## PF1855 (Putative transcription-associated protein TFIIS), Pyrococcus furiosus

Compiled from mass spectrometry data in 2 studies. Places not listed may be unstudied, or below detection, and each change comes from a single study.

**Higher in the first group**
- severe heat shock (1 h) vs control, in Pyrococcus furiosus DSM 3638 cells: 2-fold (n=2)
- severe heat shock (2 h) vs control, in Pyrococcus furiosus DSM 3638 cells: 2.2-fold (n=2)
- severe heat shock (3 h) vs control, in Pyrococcus furiosus DSM 3638 cells: 2.6-fold (n=2)

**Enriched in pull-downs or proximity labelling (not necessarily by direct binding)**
- His-tagged RNA polymerase pull-down vs His-tag-only control pull-down, in His-tag pull-downs of cell lysate from Pyrococcus furiosus cultures: quantified only in His-tagged RNAP (n=3)